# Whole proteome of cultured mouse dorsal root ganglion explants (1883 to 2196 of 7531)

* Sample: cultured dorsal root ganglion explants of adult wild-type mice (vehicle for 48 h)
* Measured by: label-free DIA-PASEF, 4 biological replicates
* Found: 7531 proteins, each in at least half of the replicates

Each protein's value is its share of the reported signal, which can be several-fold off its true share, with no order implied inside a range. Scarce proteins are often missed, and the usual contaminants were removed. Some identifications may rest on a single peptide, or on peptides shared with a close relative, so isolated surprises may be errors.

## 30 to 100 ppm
Gene	Protein
Aacs	Acetoacetyl-CoA synthetase
Aak1	AP2-associated protein kinase 1
Abcb1a	ATP-dependent translocase ABCB1
Abcd3	ATP-binding cassette sub-family D member 3
Abcf1	ATP-binding cassette sub-family F member 1
Acaca	Acetyl-CoA carboxylase 1
Acbd3	Golgi resident protein GCP60
Ace3	Angiotensin-converting enzyme-like protein Ace3
Acox3	Peroxisomal acyl-coenzyme A oxidase 3
Acsl3	Fatty acid CoA ligase Acsl3
Aebp1	Adipocyte enhancer-binding protein 1
Agfg1	Arf-GAP domain and FG repeat-containing protein 1
Akr1e2	1,5-anhydro-D-fructose reductase
Akr7a2	Aflatoxin B1 aldehyde reductase member 2
Alcam	CD166 antigen
Aldh1a1	Aldehyde dehydrogenase 1A1
Aldh1l1	Cytosolic 10-formyltetrahydrofolate dehydrogenase
Aldh5a1	Succinate-semialdehyde dehydrogenase, mitochondrial
Amy2	
Angptl2	Angiopoietin-related protein 2
Ank1	Ankyrin-1
Ankfy1	Rabankyrin-5
Ap3s1	AP-3 complex subunit sigma-1
Appl1	DCC-interacting protein 13-alpha
Arfgap3	ADP-ribosylation factor GTPase-activating protein 3
Arhgef12	Rho guanine nucleotide exchange factor 12
Arl1	ADP-ribosylation factor-like protein 1
Arsa	Arylsulfatase A
Asb6	Ankyrin repeat and SOCS box protein 6
Asph	Aspartyl/asparaginyl beta-hydroxylase
Atad3	
Atg3	Ubiquitin-like-conjugating enzyme ATG3
Atp13a1	Endoplasmic reticulum transmembrane helix translocase
Atp6v1f	V-type proton ATPase subunit F
Atp9a	Probable phospholipid-transporting ATPase IIA
B3gat3	Galactosylgalactosylxylosylprotein 3-beta-glucuronosyltransferase 3
Bag6	Large proline-rich protein BAG6
Bmp2k	BMP-2-inducible protein kinase
Brsk2	Serine/threonine-protein kinase BRSK2
Card19	Caspase recruitment domain-containing protein 19
Carhsp1	Calcium-regulated heat stable protein 1
Cavin2	Caveolae-associated protein 2
Cavin3	Caveolae-associated protein 3
Cbx1	Chromobox protein homolog 1
Ccdc92	Coiled-coil domain-containing protein 92
Cd101	Immunoglobulin superfamily member 2
Cfdp1	Craniofacial development protein 1
Chl1	Neural cell adhesion molecule L1-like protein
Chmp5	Charged multivesicular body protein 5
Chordc1	Cysteine and histidine-rich domain-containing protein 1
Chp1	Calcineurin B homologous protein 1
Clasp2	CLIP-associating protein 2
Cldn19	Claudin-19
Clpb	Mitochondrial disaggregase
Clpp	ATP-dependent Clp protease proteolytic subunit, mitochondrial
Clstn1	Calsyntenin-1
Cmtm5	CKLF-like MARVEL transmembrane domain-containing protein 5
Cnbp	CCHC-type zinc finger nucleic acid binding protein
Cnih4	Protein cornichon homolog 4
Cnksr2	Connector enhancer of kinase suppressor of ras 2
Cntf	Ciliary neurotrophic factor
Cntn2	Contactin-2
Copz1	Coatomer subunit zeta-1
Coro2b	Coronin-2B
Cpsf6	Cleavage and polyadenylation specificity factor subunit 6
Crat	Carnitine O-acetyltransferase
Crkl	Crk-like protein
Csnk1d	Casein kinase I isoform delta
Cst3	Cystatin-C
Cstb	Cystatin-B
Ctsz	Cathepsin Z
Cul3	Cullin-3
Cul5	Cullin-5
Cybc1	Cytochrome b-245 chaperone 1
Cyfip1	Cytoplasmic FMR1-interacting protein 1
Cyp51a1	Lanosterol 14-alpha demethylase
Czib	CXXC motif containing zinc binding protein
Dclk2	Serine/threonine-protein kinase DCLK2
Denr	Density-regulated protein
Dhcr24	Delta(24)-sterol reductase
Dhrs7	Dehydrogenase/reductase SDR family member 7
Dis3l2	DIS3-like exonuclease 2
Dmxl2	DmX-like protein 2
Dnajb4	DnaJ homolog subfamily B member 4
Dnajc10	DnaJ homolog subfamily C member 10
Drg2	Developmentally-regulated GTP-binding protein 2
Edc4	Enhancer of mRNA-decapping protein 4
Eepd1	Endonuclease/exonuclease/phosphatase family domain-containing protein 1
Eif1	Eukaryotic translation initiation factor 1
Eif4g3	Eukaryotic translation initiation factor 4 gamma 3
Eif5b	Eukaryotic translation initiation factor 5B
Eipr1	EARP and GARP complex-interacting protein 1
Elavl3	ELAV-like protein 3
Emc10	ER membrane protein complex subunit 10
Emc8	ER membrane protein complex subunit 8
Emd	Emerin
Eno2	Gamma-enolase
Eps15	Epidermal growth factor receptor substrate 15
Erlin1	Erlin-1
Ethe1	Persulfide dioxygenase ETHE1, mitochondrial
Exoc7	Exocyst complex component 7
Exosc9	Exosome complex component RRP45
Fads3	Fatty acid desaturase 3
Faf2	FAS-associated factor 2
Fahd2	
Fam169a	Soluble lamin-associated protein of 75 kDa
Fam3c	Protein FAM3C
Fam98a	Protein FAM98A
Far1	Fatty acyl-CoA reductase 1
Fdft1	Squalene synthase
Fdxr	NADPH:adrenodoxin oxidoreductase, mitochondrial
Fgf13	Fibroblast growth factor 13
Fignl1	Fidgetin-like protein 1
Fis1	Mitochondrial fission 1 protein
Fkbp5	Peptidyl-prolyl cis-trans isomerase FKBP5
Flrt3	Leucine-rich repeat transmembrane protein FLRT3
Fmnl2	Formin-like protein 2
Fmo1	Flavin-containing monooxygenase 1
Fmr1	Fragile X messenger ribonucleoprotein 1
Fn3krp	Ketosamine-3-kinase
Fnta	Protein farnesyltransferase/geranylgeranyltransferase type-1 subunit alpha
Fxyd1	Phospholemman
Fxyd2	Sodium/potassium-transporting ATPase subunit gamma
Galk1	Galactokinase
Galnt17	Polypeptide N-acetylgalactosaminyltransferase 17
Gamt	Guanidinoacetate N-methyltransferase
Gart	Trifunctional purine biosynthetic protein adenosine-3
Gatd1	Glutamine amidotransferase-like class 1 domain-containing protein 1
Gbp4	Guanylate-binding protein 4
Gfra1	GDNF family receptor alpha-1
Glipr2	Golgi-associated plant pathogenesis-related protein 1
Gm2a	Ganglioside GM2 activator
Gmps	GMP synthase [glutamine-hydrolyzing]
Gpx4	Phospholipid hydroperoxide glutathione peroxidase GPX4
Grin2c	Glutamate receptor ionotropic, NMDA 2C
Gstk1	Glutathione S-transferase kappa 1
Gtf2f1	General transcription factor IIF subunit 1
Gys1	Glycogen [starch] synthase, muscle
H2-K1	
Habp4	Intracellular hyaluronan-binding protein 4
Hcfc1	Host cell factor 1
Hdhd2	Haloacid dehalogenase-like hydrolase domain-containing protein 2
Heph	Hephaestin
Hsd17b7	3-keto-steroid reductase/17-beta-hydroxysteroid dehydrogenase 7
Ifi204	Interferon-activable protein 204
Inf2	Inverted formin-2
Ipo4	Importin-4
Iqgap2	Ras GTPase-activating-like protein IQGAP2
Isca2	Iron-sulfur cluster assembly 2 homolog, mitochondrial
Itfg1	T-cell immunomodulatory protein
Itgb3	Integrin beta-3
Itpr3	Inositol 1,4,5-trisphosphate-gated calcium channel ITPR3
Kbtbd3	Kelch repeat and BTB domain-containing protein 3
Kctd12	BTB/POZ domain-containing protein KCTD12
Kdsr	3-ketodihydrosphingosine reductase
Kif2a	Kinesin-like protein KIF2A
Kif5a	Kinesin heavy chain isoform 5A
Kirrel1	Kin of IRRE-like protein 1
Lamtor4	Ragulator complex protein LAMTOR4
Larp1	La-related protein 1
Lars2	Probable leucine--tRNA ligase, mitochondrial
Ldah	Lipid droplet-associated hydrolase
Ldlr	Low-density lipoprotein receptor
Lgi3	Leucine-rich repeat LGI family member 3
Lpar1	Lysophosphatidic acid receptor 1
Lpcat3	Lysophospholipid acyltransferase 5
Lsm2	U6 snRNA-associated Sm-like protein LSm2
Lsm8	U6 snRNA-associated Sm-like protein LSm8
Ltbp1	Latent-transforming growth factor beta-binding protein 1
Maged1	Melanoma-associated antigen D1
Manf	Mesencephalic astrocyte-derived neurotrophic factor
Map1s	Microtubule-associated protein 1S
Map2k4	Dual specificity mitogen-activated protein kinase kinase 4
Marchf5	E3 ubiquitin-protein ligase MARCHF5
Mccc2	Methylcrotonoyl-CoA carboxylase beta chain, mitochondrial
Mgst3	Glutathione S-transferase 3, mitochondrial
Mical3	[F-actin]-monooxygenase MICAL3
Micos13	MICOS complex subunit MIC13
Micu1	Calcium uptake protein 1, mitochondrial
Mmut	Methylmalonyl-CoA mutase, mitochondrial
Mras	Ras-related protein M-Ras
Mrpl38	Large ribosomal subunit protein mL38
Mrpl45	Large ribosomal subunit protein mL45
Mrpl51	Large ribosomal subunit protein mL51
Mrpl9	Large ribosomal subunit protein bL9m
Mrps28	Small ribosomal subunit protein bS1m
Msh6	DNA mismatch repair protein Msh6
Msmo1	Methylsterol monooxygenase 1
Mtnd5	NADH-ubiquinone oxidoreductase chain 5
Mtx2	Metaxin-2
Myg1	MYG1 exonuclease
Myh14	Myosin-14
Myo1d	Unconventional myosin-Id
Myo1e	Unconventional myosin-Ie
Myo6	Unconventional myosin-VI
Naaa	N-acylethanolamine-hydrolyzing acid amidase
Ndufaf1	Complex I intermediate-associated protein 30, mitochondrial
Ndufc2	NADH dehydrogenase [ubiquinone] 1 subunit C2
Nfasc	Neurofascin
Nfs1	Cysteine desulfurase
Nop58	Nucleolar protein 58
Nqo2	Ribosyldihydronicotinamide dehydrogenase [quinone]
Nsun2	RNA cytosine C(5)-methyltransferase NSUN2
Nucb2	Nucleobindin-2
Nudt21	Cleavage and polyadenylation specificity factor subunit 5
Nudt5	ADP-sugar pyrophosphatase
Nup107	Nuclear pore complex protein Nup107
Nup214	Nuclear pore complex protein Nup214
Nup85	Nuclear pore complex protein Nup85
Parn	Poly(A)-specific ribonuclease PARN
Pcnp	PEST proteolytic signal-containing nuclear protein
Pcp4	Calmodulin regulator protein PCP4
Pgam5	Serine/threonine-protein phosphatase PGAM5, mitochondrial
Pgm3	Phosphoacetylglucosamine mutase
Pi4k2a	Phosphatidylinositol 4-kinase type 2-alpha
Pip4k2a	Phosphatidylinositol 5-phosphate 4-kinase type-2 alpha
Pip4p2	Type 2 phosphatidylinositol 4,5-bisphosphate 4-phosphatase
Plxnb2	Plexin-B2
Pon2	Serum paraoxonase/arylesterase 2
Ppef1	Serine/threonine-protein phosphatase with EF-hands 1
Ppm1f	Protein phosphatase 1F
Ppp1r18	Phostensin
Prkaa1	5'-AMP-activated protein kinase catalytic subunit alpha-1
Prkag1	5'-AMP-activated protein kinase subunit gamma-1
Prmt1	Protein arginine N-methyltransferase 1
Prpf8	Pre-mRNA-processing-splicing factor 8
Psip1	PC4 and SFRS1-interacting protein
Pspc1	Paraspeckle component 1
Psph	Phosphoserine phosphatase
Ptprf	Receptor-type tyrosine-protein phosphatase F
Ptrh2	Peptidyl-tRNA hydrolase 2, mitochondrial
Purg	Purine-rich element-binding protein gamma
Pxn	Paxillin
Qki	KH domain-containing RNA-binding protein QKI
Rab23	Ras-related protein Rab-23
Rab3c	Ras-related protein Rab-3C
Rab4b	Ras-related protein Rab-4B
Rab8b	Ras-related protein Rab-8B
Rabif	Guanine nucleotide exchange factor MSS4
Rabl6	Rab-like protein 6
Rbbp9	Serine hydrolase RBBP9
Rbm39	RNA-binding protein 39
Rbx1	E3 ubiquitin-protein ligase RBX1
Rcc2	Protein RCC2
Rdh11	Retinol dehydrogenase 11
Reep2	Receptor expression-enhancing protein 2
Retreg2	Reticulophagy regulator 2
Ric8a	Chaperone Ric-8A
Rmdn1	Regulator of microtubule dynamics protein 1
Rnf214	RING finger protein 214
Rnmt	mRNA cap guanine-N(7) methyltransferase
Rnps1	RNA-binding protein with serine-rich domain 1
Rragc	Ras-related GTP-binding protein C
Rsl1d1	Ribosomal L1 domain-containing protein 1
Sar1a	Small COPII coat GTPase SAR1A
Scg3	Secretogranin-3
Sdf2	Stromal cell-derived factor 2
Sec13	Protein SEC13 homolog
Sec16a	Protein transport protein Sec16A
Selenot	Thioredoxin reductase-like selenoprotein T
Serpina3k	Serine protease inhibitor A3K
Sgcb	Beta-sarcoglycan
Sgtb	Small glutamine-rich tetratricopeptide repeat-containing protein beta
Slc25a23	Mitochondrial adenyl nucleotide antiporter SLC25A23
Slc35b2	Adenosine 3'-phospho 5'-phosphosulfate transporter 1
Snrnp200	U5 small nuclear ribonucleoprotein 200 kDa helicase
Snrpd1	Small nuclear ribonucleoprotein Sm D1
Snu13	NHP2-like protein 1
Sorcs2	VPS10 domain-containing receptor SorCS2
Sparc	SPARC
Spryd4	SPRY domain-containing protein 4
Srp54	Signal recognition particle subunit SRP54
Srrt	Serrate RNA effector molecule homolog
Srsf5	Serine/arginine-rich splicing factor 5
Ssbp1	Single-stranded DNA-binding protein, mitochondrial
Ssrp1	FACT complex subunit SSRP1
Sumo1	Small ubiquitin-related modifier 1
Sumo2	Small ubiquitin-related modifier 2
Supt16h	FACT complex subunit SPT16
Taco1	Translational activator of cytochrome c oxidase 1
Tars3	Threonine--tRNA ligase 2, cytoplasmic
Tbk1	Serine/threonine-protein kinase TBK1
Tbl2	Transducin beta-like protein 2
Tfip11	Tuftelin-interacting protein 11
Timm23	Mitochondrial import inner membrane translocase subunit Tim23
Tjp2	Tight junction protein 2
Tmc5	Transmembrane channel-like protein 5
Tmed3	Transmembrane emp24 domain-containing protein 3
Tmem160	Transmembrane protein 160
Tmem165	Putative divalent cation/proton antiporter TMEM165
Tmem167a	Protein kish-A
Tmprss13	Transmembrane protease serine 13
Tns2	Tensin-2
Trappc3	Trafficking protein particle complex subunit 3
Trim36	E3 ubiquitin-protein ligase Trim36
Trmt112	Multifunctional methyltransferase subunit TRM112-like protein
Tsg101	Tumor susceptibility gene 101 protein
Ttl	Tubulin--tyrosine ligase
Ttn	Titin
Txndc12	Thioredoxin domain-containing protein 12
Ubash3b	Ubiquitin-associated and SH3 domain-containing protein B
Ube2k	Ubiquitin-conjugating enzyme E2 K
Ube4b	Ubiquitin conjugation factor E4 B
Ubr2	E3 ubiquitin-protein ligase UBR2
Ubr4	E3 ubiquitin-protein ligase UBR4
Uchl3	Ubiquitin carboxyl-terminal hydrolase isozyme L3
Uqcc1	Ubiquinol-cytochrome c reductase complex assembly factor 1
Urod	Uroporphyrinogen decarboxylase
Vasp	Vasodilator-stimulated phosphoprotein
Wdr44	WD repeat-containing protein 44
Xdh	Xanthine dehydrogenase/oxidase
Xpnpep2	Xaa-Pro aminopeptidase 2
Znf207	BUB3-interacting and GLEBS motif-containing protein ZNF207
Znf830	Zinc finger protein 830